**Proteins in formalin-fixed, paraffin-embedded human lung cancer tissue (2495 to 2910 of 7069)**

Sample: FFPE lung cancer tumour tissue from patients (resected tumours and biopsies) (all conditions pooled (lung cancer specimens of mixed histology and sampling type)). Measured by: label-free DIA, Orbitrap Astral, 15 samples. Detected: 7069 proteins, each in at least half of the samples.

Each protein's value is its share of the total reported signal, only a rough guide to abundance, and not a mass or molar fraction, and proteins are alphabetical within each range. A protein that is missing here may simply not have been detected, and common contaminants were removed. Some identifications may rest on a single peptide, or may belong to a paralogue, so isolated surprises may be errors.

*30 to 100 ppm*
gene name,accession,protein name
A2ML1,A8K2U0,Alpha-2-macroglobulin-like protein 1
AAMDC,Q9H7C9,Mth938 domain-containing protein
ABCD3,P28288,ATP-binding cassette sub-family D member 3
ACAD10,Q6JQN1,Acyl-CoA dehydrogenase family member 10
ACADSB,P45954,"Short/branched chain specific acyl-CoA dehydrogenase, mitochondrial"
ACAN,P16112,Aggrecan core protein
ACP2,P11117,Lysosomal acid phosphatase
ACSS2,Q9NR19,"Acetyl-coenzyme A synthetase, cytoplasmic"
ADA2,Q9NZK5,Adenosine deaminase 2
ADSL,P30566,Adenylosuccinate lyase
AGK,Q53H12,"Acylglycerol kinase, mitochondrial"
AGPAT1,Q99943,1-acyl-sn-glycerol-3-phosphate acyltransferase alpha
AGPS,O00116,"Alkyldihydroxyacetonephosphate synthase, peroxisomal"
AHNAK2,Q8IVF2,Protein AHNAK2
ANG,P03950,Angiogenin
ANXA9,O76027,Annexin A9
AP1G2,O75843,AP-1 complex subunit gamma-like 2
AP3D1,O14617,AP-3 complex subunit delta-1
AP3S1,Q92572,AP-3 complex subunit sigma-1
APEH,P13798,Acylamino-acid-releasing enzyme
ARAF,P10398,Serine/threonine-protein kinase A-Raf
ARFGAP3,Q9NP61,ADP-ribosylation factor GTPase-activating protein 3
ARFGEF1,Q9Y6D6,Brefeldin A-inhibited guanine nucleotide-exchange protein 1
ARHGAP45,Q92619,Rho GTPase-activating protein 45
ARL3,P36405,ADP-ribosylation factor-like protein 3
ARPC1A,Q92747,Actin-related protein 2/3 complex subunit 1A
ARSA,P15289,Arylsulfatase A
ASPN,Q9BXN1,Asporin
ATG3,Q9NT62,Ubiquitin-like-conjugating enzyme ATG3
ATP13A1,Q9HD20,Endoplasmic reticulum transmembrane helix translocase
ATP6AP1,Q15904,V-type proton ATPase subunit S1
ATP6V0A1,Q93050,V-type proton ATPase 116 kDa subunit a 1
BACH1,O14867,Transcription regulator protein BACH1
BAG2,O95816,BAG family molecular chaperone regulator 2
BASP1,P80723,Brain acid soluble protein 1
BAX,Q07812,Apoptosis regulator BAX
BET1L,Q9NYM9,BET1-like protein
BLM,P54132,RecQ-like DNA helicase BLM
BPNT2,Q9NX62,"Golgi-resident adenosine 3',5'-bisphosphate 3'-phosphatase"
BUB3,O43684,Mitotic checkpoint protein BUB3
BUD13,Q9BRD0,BUD13 homolog
C4orf33,Q8N1A6,UPF0462 protein C4orf33
C6,P13671,Complement component C6
CAD,P27708,Multifunctional protein CAD
CAMLG,P49069,Guided entry of tail-anchored proteins factor CAMLG
CAMP,P49913,Cathelicidin antimicrobial peptide
CAND2,O75155,Cullin-associated NEDD8-dissociated protein 2
CARD16,Q5EG05,Caspase recruitment domain-containing protein 16
CARMIL1,Q5VZK9,F-actin-uncapping protein LRRC16A
CARS1,P49589,"Cysteine--tRNA ligase, cytoplasmic"
CC2D1B,Q5T0F9,Coiled-coil and C2 domain-containing protein 1B
CCDC171,Q6TFL3,Coiled-coil domain-containing protein 171
CCDC91,Q7Z6B0,Coiled-coil domain-containing protein 91
CD2,P06729,T-cell surface antigen CD2
CD2AP,Q9Y5K6,CD2-associated protein
CD36,P16671,Platelet glycoprotein 4
CDKN2AIP,Q9NXV6,CDKN2A-interacting protein
CDKN2AIPNL,Q96HQ2,CDKN2AIP N-terminal-like protein
CELF1,Q92879,CUGBP Elav-like family member 1
CERS2,Q96G23,Ceramide synthase 2
CHMP5,Q9NZZ3,Charged multivesicular body protein 5
CHMP6,Q96FZ7,Charged multivesicular body protein 6
CIR1,Q86X95,Corepressor interacting with RBPJ 1
CIT,O14578,Citron Rho-interacting kinase
CLCN7,P51798,H(+)/Cl(-) exchange transporter 7
COL4A3,Q01955,Collagen alpha-3(IV) chain
COL6A6,A6NMZ7,Collagen alpha-6(VI) chain
COL7A1,Q02388,Collagen alpha-1(VII) chain
COPS2,P61201,COP9 signalosome complex subunit 2
COX7A2L,O14548,"Cytochrome c oxidase subunit 7A2-like, mitochondrial"
CPB2,Q96IY4,Carboxypeptidase B2
CRAT,P43155,Carnitine O-acetyltransferase
CRKL,P46109,Crk-like protein
CROCC2,H7BZ55,Ciliary rootlet coiled-coil protein 2
CRTAC1,Q9NQ79,Cartilage acidic protein 1
CSDE1,O75534,Cold shock domain-containing protein E1
CSNK1D,P48730,Casein kinase I isoform delta
CSNK2A2,P19784,Casein kinase II subunit alpha'
CSTF1,Q05048,Cleavage stimulation factor subunit 1
CSTF2,P33240,Cleavage stimulation factor subunit 2
CTNNBL1,Q8WYA6,Beta-catenin-like protein 1
CTTNBP2NL,Q9P2B4,CTTNBP2 N-terminal-like protein
CUL4B,Q13620,Cullin-4B
CUTA,O60888,Protein CutA
CWC15,Q9P013,Spliceosome-associated protein CWC15 homolog
DAPK3,O43293,Death-associated protein kinase 3
DEF6,Q9H4E7,Differentially expressed in FDCP 6 homolog
DESI1,Q6ICB0,Desumoylating isopeptidase 1
DNAJC30,Q96LL9,"DnaJ homolog subfamily C member 30, mitochondrial"
DNAJC9,Q8WXX5,DnaJ homolog subfamily C member 9
DNPH1,O43598,5-hydroxymethyl-dUMP N-hydrolase
DOP1B,Q9Y3R5,Protein DOP1B
DPM1,O60762,Dolichol-phosphate mannosyltransferase subunit 1
DPY19L1,Q2PZI1,Protein C-mannosyl-transferase DPY19L1
DRG1,Q9Y295,Developmentally-regulated GTP-binding protein 1
DSP,P15924,Desmoplakin
DUT,P33316,"Deoxyuridine 5'-triphosphate nucleotidohydrolase, mitochondrial"
DYRK1A,Q13627,Dual specificity tyrosine-phosphorylation-regulated kinase 1A
EBAG9,O00559,Receptor-binding cancer antigen expressed on SiSo cells
ECM1,Q16610,Extracellular matrix protein 1
EDC4,Q6P2E9,Enhancer of mRNA-decapping protein 4
EEF1E1,O43324,Eukaryotic translation elongation factor 1 epsilon-1
EEFSEC,P57772,Selenocysteine-specific elongation factor
EIF2AK2,P19525,"Interferon-induced, double-stranded RNA-activated protein kinase"
EIF3C,Q99613,Eukaryotic translation initiation factor 3 subunit C
EIF3M,Q7L2H7,Eukaryotic translation initiation factor 3 subunit M
EIF4E,P06730,Eukaryotic translation initiation factor 4E
EIF4EBP1,Q13541,Eukaryotic translation initiation factor 4E-binding protein 1
EIF4G3,O43432,Eukaryotic translation initiation factor 4 gamma 3
EPDR1,Q9UM22,Mammalian ependymin-related protein 1
EVL,Q9UI08,Ena/VASP-like protein
EXOC2,Q96KP1,Exocyst complex component 2
EXOC4,Q96A65,Exocyst complex component 4
EXOSC8,Q96B26,Exosome complex component RRP43
FAM107B,Q9H098,Protein FAM107B
FAM162A,Q96A26,Protein FAM162A
FARP2,O94887,"FERM, ARHGEF and pleckstrin domain-containing protein 2"
FBLIM1,Q8WUP2,Filamin-binding LIM protein 1
FBXO4,Q9UKT5,F-box only protein 4
FDXR,P22570,"NADPH:adrenodoxin oxidoreductase, mitochondrial"
FGD4,Q96M96,"FYVE, RhoGEF and PH domain-containing protein 4"
FKBP5,Q13451,Peptidyl-prolyl cis-trans isomerase FKBP5
FMC1,Q96HJ9,Protein FMC1 homolog
FMNL1,O95466,Formin-like protein 1
FMR1,Q06787,Fragile X messenger ribonucleoprotein 1
FN3K,Q9H479,Fructosamine-3-kinase
FNDC3A,Q9Y2H6,Fibronectin type-III domain-containing protein 3A
FNDC3B,Q53EP0,Fibronectin type III domain-containing protein 3B
FPGT,O14772,Fucose-1-phosphate guanylyltransferase
FTSJ3,Q8IY81,pre-rRNA 2'-O-ribose RNA methyltransferase FTSJ3
FUBP3,Q96I24,Far upstream element-binding protein 3
FUNDC2,Q9BWH2,FUN14 domain-containing protein 2
FXR1,P51114,RNA-binding protein FXR1
G3BP2,Q9UN86,Ras GTPase-activating protein-binding protein 2
GALNT5,Q7Z7M9,Polypeptide N-acetylgalactosaminyltransferase 5
GAR1,Q9NY12,H/ACA ribonucleoprotein complex subunit 1
GCDH,Q92947,"Glutaryl-CoA dehydrogenase, mitochondrial"
GCN1,Q92616,Stalled ribosome sensor GCN1
GFAP,P14136,Glial fibrillary acidic protein
GHITM,Q9H3K2,Growth hormone-inducible transmembrane protein
GMPS,P49915,GMP synthase [glutamine-hydrolyzing]
GNA13,Q14344,Guanine nucleotide-binding protein subunit alpha-13
GNG2,P59768,Guanine nucleotide-binding protein G(I)/G(S)/G(O) subunit gamma-2
GOLGA7B,Q2TAP0,Golgin subfamily A member 7B
GON7,Q9BXV9,EKC/KEOPS complex subunit GON7
GRWD1,Q9BQ67,Glutamate-rich WD repeat-containing protein 1
GSTM2,P28161,Glutathione S-transferase Mu 2
HABP4,Q5JVS0,Intracellular hyaluronan-binding protein 4
HACD2,Q6Y1H2,Very-long-chain (3R)-3-hydroxyacyl-CoA dehydratase 2
HCFC1,P51610,Host cell factor 1
HIP1,O00291,Huntingtin-interacting protein 1
HLA-E,P13747,"HLA class I histocompatibility antigen, alpha chain E"
HSD17B11,Q8NBQ5,Estradiol 17-beta-dehydrogenase 11
HTATSF1,O43719,17S U2 SnRNP complex component HTATSF1
HTRA2,O43464,"Serine protease HTRA2, mitochondrial"
HUWE1,Q7Z6Z7,E3 ubiquitin-protein ligase HUWE1
IDUA,P35475,Alpha-L-iduronidase
IFIT1,P09914,Antiviral innate immune response effector IFIT1
IFITM3,Q01628,Interferon-induced transmembrane protein 3
IGLV5-45,A0A087WSX0,Immunoglobulin lambda variable 5-45
IGLV7-43,P04211,Immunoglobulin lambda variable 7-43
INTS3,Q68E01,Integrator complex subunit 3
IPO5,O00410,Importin-5
IRF2BP2,Q7Z5L9,Interferon regulatory factor 2-binding protein 2
ISCU,Q9H1K1,Iron-sulfur cluster assembly enzyme ISCU
ITGA11,Q9UKX5,Integrin alpha-11
ITGAL,P20701,Integrin alpha-L
ITGB7,P26010,Integrin beta-7
ITPR3,Q14573,"Inositol 1,4,5-trisphosphate-gated calcium channel ITPR3"
JPT1,Q9UK76,Jupiter microtubule associated homolog 1
KCNAB2,Q13303,Voltage-gated potassium channel subunit beta-2
KIAA1191,Q96A73,Putative monooxygenase p33MONOX
KIFAP3,Q92845,Kinesin-associated protein 3
KRR1,Q13601,KRR1 small subunit processome component homolog
L3HYPDH,Q96EM0,Trans-3-hydroxy-L-proline dehydratase
LAMA3,Q16787,Laminin subunit alpha-3
LAMA4,Q16363,Laminin subunit alpha-4
LAMB3,Q13751,Laminin subunit beta-3
LAMTOR3,Q9UHA4,Ragulator complex protein LAMTOR3
LCMT1,Q9UIC8,Leucine carboxyl methyltransferase 1
LEMD2,Q8NC56,LEM domain-containing protein 2
LHPP,Q9H008,Phospholysine phosphohistidine inorganic pyrophosphate phosphatase
LNPK,Q9C0E8,Endoplasmic reticulum junction formation protein lunapark
LONP1,P36776,"Lon protease homolog, mitochondrial"
LRG1,P02750,Leucine-rich alpha-2-glycoprotein
LRRC40,Q9H9A6,Leucine-rich repeat-containing protein 40
LRRFIP2,Q9Y608,Leucine-rich repeat flightless-interacting protein 2
LSG1,Q9H089,Large subunit GTPase 1 homolog
LSM14A,Q8ND56,Protein LSM14 homolog A
MACF1,MACF1,microtubule actin crosslinking factor 1
MAN1A1,P33908,"Mannosyl-oligosaccharide 1,2-alpha-mannosidase IA"
MAPK13,O15264,Mitogen-activated protein kinase 13
MARCKSL1,P49006,MARCKS-related protein
MARK3,P27448,MAP/microtubule affinity-regulating kinase 3
MBNL1,Q9NR56,Muscleblind-like protein 1
MCEE,Q96PE7,"Methylmalonyl-CoA epimerase, mitochondrial"
MEAK7,Q6P9B6,MTOR-associated protein MEAK7
MED22,Q15528,Mediator of RNA polymerase II transcription subunit 22
METTL16,Q86W50,RNA N(6)-adenosine-methyltransferase METTL16
MFGE8,Q08431,Lactadherin
MICAL2,O94851,[F-actin]-monooxygenase MICAL2
MMUT,P22033,"Methylmalonyl-CoA mutase, mitochondrial"
MPHOSPH8,Q99549,M-phase phosphoprotein 8
MPP1,Q00013,55 kDa erythrocyte membrane protein
MRPL12,P52815,Large ribosomal subunit protein bL12m
MRPL19,P49406,Large ribosomal subunit protein bL19m
MRPL37,Q9BZE1,Large ribosomal subunit protein mL37
MRPL50,Q8N5N7,Large ribosomal subunit protein mL50
MRPS23,Q9Y3D9,Small ribosomal subunit protein mS23
MRPS27,Q92552,Small ribosomal subunit protein mS27
MRPS35,P82673,Small ribosomal subunit protein mS35
MSANTD2,Q6P1R3,Myb/SANT-like DNA-binding domain-containing protein 2
MSL1,Q68DK7,Male-specific lethal 1 homolog
MT-ND2,P03891,NADH-ubiquinone oxidoreductase chain 2
MTA2,O94776,Metastasis-associated protein MTA2
MTARC2,Q969Z3,Mitochondrial amidoxime reducing component 2
MTCH1,Q9NZJ7,Mitochondrial carrier homolog 1
MTG1,Q9BT17,Mitochondrial ribosome-associated GTPase 1
MVK,Q03426,Mevalonate kinase
NAA10,P41227,N-alpha-acetyltransferase 10
NAPRT,Q6XQN6,Nicotinate phosphoribosyltransferase
NCBP1,Q09161,Nuclear cap-binding protein subunit 1
NCBP2,P52298,Nuclear cap-binding protein subunit 2
NCEH1,Q6PIU2,Neutral cholesterol ester hydrolase 1
NCOA5,Q9HCD5,Nuclear receptor coactivator 5
NDUFA5,Q16718,NADH dehydrogenase [ubiquinone] 1 alpha subcomplex subunit 5
NDUFB2,O95178,"NADH dehydrogenase [ubiquinone] 1 beta subcomplex subunit 2, mitochondrial"
NDUFB4,O95168,NADH dehydrogenase [ubiquinone] 1 beta subcomplex subunit 4
NDUFB5,O43674,"NADH dehydrogenase [ubiquinone] 1 beta subcomplex subunit 5, mitochondrial"
NDUFB8,O95169,"NADH dehydrogenase [ubiquinone] 1 beta subcomplex subunit 8, mitochondrial"
NDUFS6,O75380,"NADH dehydrogenase [ubiquinone] iron-sulfur protein 6, mitochondrial"
NEK7,Q8TDX7,Serine/threonine-protein kinase Nek7
NELFE,P18615,Negative elongation factor E
NES,P48681,Nestin
NEXN,Q0ZGT2,Nexilin
NFIC,P08651,Nuclear factor 1 C-type
NFKB1,P19838,Nuclear factor NF-kappa-B p105 subunit
NFU1,Q9UMS0,"NFU1 iron-sulfur cluster scaffold homolog, mitochondrial"
NFYB,P25208,Nuclear transcription factor Y subunit beta
NHLRC2,Q8NBF2,NHL repeat-containing protein 2
NT5C,Q8TCD5,"5'(3')-deoxyribonucleotidase, cytosolic type"
NTHL1,P78549,Endonuclease III-like protein 1
NUDT1,P36639,Oxidized purine nucleoside triphosphate hydrolase
NUDT19,A8MXV4,Acyl-coenzyme A diphosphatase NUDT19
NUDT5,Q9UKK9,ADP-sugar pyrophosphatase
NUP133,Q8WUM0,Nuclear pore complex protein Nup133
NUP155,O75694,Nuclear pore complex protein Nup155
NUP160,Q12769,Nuclear pore complex protein Nup160
NUP43,Q8NFH3,Nucleoporin Nup43
NUP54,Q7Z3B4,Nucleoporin p54
NUP62,P37198,Nuclear pore glycoprotein p62
OAS2,P29728,2'-5'-oligoadenylate synthase 2
OAS3,Q9Y6K5,2'-5'-oligoadenylate synthase 3
OCIAD2,Q56VL3,OCIA domain-containing protein 2
OSBPL1A,Q9BXW6,Oxysterol-binding protein-related protein 1
PAPSS1,O43252,Bifunctional 3'-phosphoadenosine 5'-phosphosulfate synthase 1
PC,P11498,"Pyruvate carboxylase, mitochondrial"
PDK3,Q15120,"[Pyruvate dehydrogenase (acetyl-transferring)] kinase isozyme 3, mitochondrial"
PDP1,Q9P0J1,"[Pyruvate dehydrogenase [acetyl-transferring]]-phosphatase 1, mitochondrial"
PDPR,Q8NCN5,"Pyruvate dehydrogenase phosphatase regulatory subunit, mitochondrial"
PET100,P0DJ07,"Protein PET100 homolog, mitochondrial"
PFKFB2,O60825,"6-phosphofructo-2-kinase/fructose-2,6-bisphosphatase 2"
PGM5,Q15124,Phosphoglucomutase-like protein 5
PHF14,O94880,PHD finger protein 14
PHF3,Q92576,PHD finger protein 3
PHF6,Q8IWS0,PHD finger protein 6
PI4K2A,Q9BTU6,Phosphatidylinositol 4-kinase type 2-alpha
PIGBOS1,A0A0B4J2F0,Protein PIGBOS1
PIK3CD,O00329,"Phosphatidylinositol 4,5-bisphosphate 3-kinase catalytic subunit delta isoform"
PIK3R1,P27986,Phosphatidylinositol 3-kinase regulatory subunit alpha
PIP4K2C,Q8TBX8,Phosphatidylinositol 5-phosphate 4-kinase type-2 gamma
PLD1,Q13393,Phospholipase D1
PLXDC2,Q6UX71,Plexin domain-containing protein 2
PODXL,O00592,Podocalyxin
POFUT1,Q9H488,GDP-fucose protein O-fucosyltransferase 1
PPIE,Q9UNP9,Peptidyl-prolyl cis-trans isomerase E
PPM1G,O15355,Protein phosphatase 1G
PPP1R12C,Q9BZL4,Protein phosphatase 1 regulatory subunit 12C
PPP1R9A,Q9ULJ8,Neurabin-1
PPP1R9B,Q96SB3,Neurabin-2
PPP5C,P53041,Serine/threonine-protein phosphatase 5
PPP6R1,Q9UPN7,Serine/threonine-protein phosphatase 6 regulatory subunit 1
PREP,P48147,Prolyl endopeptidase
PRKCD,Q05655,Protein kinase C delta type
PRKCI,P41743,Protein kinase C iota type
PSTPIP1,O43586,Proline-serine-threonine phosphatase-interacting protein 1
PTGFRN,Q9P2B2,Prostaglandin F2 receptor negative regulator
PTK2B,Q14289,Protein-tyrosine kinase 2-beta
PTK7,Q13308,Inactive tyrosine-protein kinase 7
PTPN12,Q05209,Tyrosine-protein phosphatase non-receptor type 12
PTX3,P26022,Pentraxin-related protein PTX3
PYCR2,Q96C36,Pyrroline-5-carboxylate reductase 2
QPCT,Q16769,Glutaminyl-peptide cyclotransferase
QSOX1,O00391,Sulfhydryl oxidase 1
RAB23,Q9ULC3,Ras-related protein Rab-23
RAB5A,P20339,Ras-related protein Rab-5A
RAB9A,P51151,Ras-related protein Rab-9A
RAP1GDS1,P52306,Rap1 GTPase-GDP dissociation stimulator 1
RBM25,P49756,RNA-binding protein 25
RBM39,Q14498,RNA-binding protein 39
RBM45,Q8IUH3,RNA-binding protein 45
RBM47,A0AV96,RNA-binding protein 47
RBMXL1,Q96E39,"RNA binding motif protein, X-linked-like-1"
RBP4,P02753,Retinol-binding protein 4
RCC2,Q9P258,Protein RCC2
REEP6,Q96HR9,Receptor expression-enhancing protein 6
RENBP,P51606,N-acylglucosamine 2-epimerase
RFC2,P35250,Replication factor C subunit 2
RFX1,P22670,MHC class II regulatory factor RFX1
RFXAP,O00287,Regulatory factor X-associated protein
RIPK3,Q9Y572,Receptor-interacting serine/threonine-protein kinase 3
RMC1,Q96DM3,Regulator of MON1-CCZ1 complex
RNASET2,O00584,Ribonuclease T2
RNPS1,Q15287,RNA-binding protein with serine-rich domain 1
ROCK2,O75116,Rho-associated protein kinase 2
RP2,O75695,Protein XRP2
RPA3,P35244,Replication protein A 14 kDa subunit
RPIA,P49247,Ribose-5-phosphate isomerase
RPL37,P61927,Large ribosomal subunit protein eL37
RRM2B,Q7LG56,Ribonucleoside-diphosphate reductase subunit M2 B
RUSF1,Q96GQ5,RUS family member 1
SBNO1,A3KN83,Protein strawberry notch homolog 1
SCAMP1,O15126,Secretory carrier-associated membrane protein 1
SCAMP2,O15127,Secretory carrier-associated membrane protein 2
SCEL,O95171,Sciellin
SCRIB,SCRIB,scribble planar cell polarity protein
SEC24C,P53992,Protein transport protein Sec24C
SEC63,Q9UGP8,Translocation protein SEC63 homolog
SELENOF,O60613,Selenoprotein F
SEMA3B,Q13214,Semaphorin-3B
SEPHS2,Q99611,"Selenide, water dikinase 2"
SEPTIN6,Q14141,Septin-6
SERF2,P84101,Small EDRK-rich factor 2
SERINC1,Q9NRX5,Serine incorporator 1
SERPINB9,P50453,Serpin B9
SETD7,Q8WTS6,Histone-lysine N-methyltransferase SETD7
SFRP4,Q6FHJ7,Secreted frizzled-related protein 4
SFTPC,P11686,Surfactant protein C
SGCD,Q92629,Delta-sarcoglycan
SHARPIN,Q9H0F6,Sharpin
SHFL,Q9NUL5,Shiftless antiviral inhibitor of ribosomal frameshifting protein
SLC25A19,Q9HC21,Mitochondrial thiamine pyrophosphate carrier
SLC25A22,Q9H936,Mitochondrial glutamate carrier 1
SLFN5,Q08AF3,Schlafen family member 5
SLK,Q9H2G2,STE20-like serine/threonine-protein kinase
SMARCA2,P51531,SWI/SNF-related matrix-associated actin-dependent regulator of chromatin subfamily A member 2
SMARCB1,Q12824,SWI/SNF-related matrix-associated actin-dependent regulator of chromatin subfamily B member 1
SMC1A,Q14683,Structural maintenance of chromosomes protein 1A
SMS,P52788,Spermine synthase
SNX1,Q13596,Sorting nexin-1
SORCS2,Q96PQ0,VPS10 domain-containing receptor SorCS2
SOS1,Q07889,Son of sevenless homolog 1
SPARC,P09486,SPARC
SPAST,Q9UBP0,Spastin
SPN,P16150,Leukosialin
SRA1,Q9HD15,Steroid receptor RNA activator 1
SRPRA,P08240,Signal recognition particle receptor subunit alpha
SRRM2,Q9UQ35,Serine/arginine repetitive matrix protein 2
SSRP1,Q08945,FACT complex subunit SSRP1
SUGP2,Q8IX01,SURP and G-patch domain-containing protein 2
SUN2,Q9UH99,SUN domain-containing protein 2
SYNPO2,Q9UMS6,Synaptopodin-2
SZRD1,Q7Z422,SUZ RNA-binding domain-containing
TAX1BP3,O14907,Tax1-binding protein 3
TBC1D10B,Q4KMP7,TBC1 domain family member 10B
TBCC,Q15814,Tubulin-specific chaperone C
TBXAS1,P24557,Thromboxane-A synthase
TCEAL4,Q96EI5,Transcription elongation factor A protein-like 4
TCIRG1,Q13488,V-type proton ATPase 116 kDa subunit a 3
TDRD10,Q5VZ19,Tudor domain-containing protein 10
THNSL1,Q8IYQ7,Threonine synthase-like 1
THOP1,P52888,Thimet oligopeptidase
TIMM50,Q3ZCQ8,Mitochondrial import inner membrane translocase subunit TIM50
TIMP1,P01033,Metalloproteinase inhibitor 1
TM9SF4,Q92544,Transmembrane 9 superfamily member 4
TMED1,Q13445,Transmembrane emp24 domain-containing protein 1
TMED3,Q9Y3Q3,Transmembrane emp24 domain-containing protein 3
TMEM205,Q6UW68,Transmembrane protein 205
TNS3,Q68CZ2,Tensin-3
TOLLIP,Q9H0E2,Toll-interacting protein
TOMM40,O96008,Mitochondrial import receptor subunit TOM40 homolog
TPBG,Q13641,Trophoblast glycoprotein
TPRKB,Q9Y3C4,EKC/KEOPS complex subunit TPRKB
TRA2A,Q13595,Transformer-2 protein homolog alpha
TRAPPC13,A5PLN9,Trafficking protein particle complex subunit 13
TRIM65,Q6PJ69,E3 ubiquitin-protein ligase TRIM65
TRIP13,Q15645,Pachytene checkpoint protein 2 homolog
TRIP6,Q15654,Thyroid receptor-interacting protein 6
TRPT1,Q86TN4,tRNA 2'-phosphotransferase 1
TSC22D3,Q99576,TSC22 domain family protein 3
TSPAN3,O60637,Tetraspanin-3
TTLL12,Q14166,Tubulin--tyrosine ligase-like protein 12
TUBG1,P23258,Tubulin gamma-1 chain
TUBGCP6,Q96RT7,Gamma-tubulin complex component 6
TUT7,Q5VYS8,Terminal uridylyltransferase 7
TXLNA,P40222,Alpha-taxilin
TXNL1,O43396,Thioredoxin-like protein 1
UBAC2,Q8NBM4,Ubiquitin-associated domain-containing protein 2
UBL4A,P11441,Ubiquitin-like protein 4A
UBLCP1,Q8WVY7,Ubiquitin-like domain-containing CTD phosphatase 1
UFD1,Q92890,Ubiquitin recognition factor in ER-associated degradation protein 1
UNC13B,O14795,Protein unc-13 homolog B
USE1,Q9NZ43,Vesicle transport protein USE1
VAC14,Q08AM6,Protein VAC14 homolog
VPS18,Q9P253,Vacuolar protein sorting-associated protein 18 homolog
WASHC4,Q2M389,WASH complex subunit 4
WIPF1,O43516,WAS/WASL-interacting protein family member 1
WNT7B,P56706,Protein Wnt-7b
WWP2,O00308,NEDD4-like E3 ubiquitin-protein ligase WWP2
XAB2,Q9HCS7,Pre-mRNA-splicing factor SYF1
XAF1,Q6GPH4,XIAP-associated factor 1
ZFYVE19,Q96K21,Abscission/NoCut checkpoint regulator
ZNF622,Q969S3,Cytoplasmic 60S subunit biogenesis factor ZNF622
ZNRD2,O60232,Protein ZNRD2
ZSWIM9,Q86XI8,Uncharacterized protein ZSWIM9
ZZEF1,O43149,Zinc finger ZZ-type and EF-hand domain-containing protein 1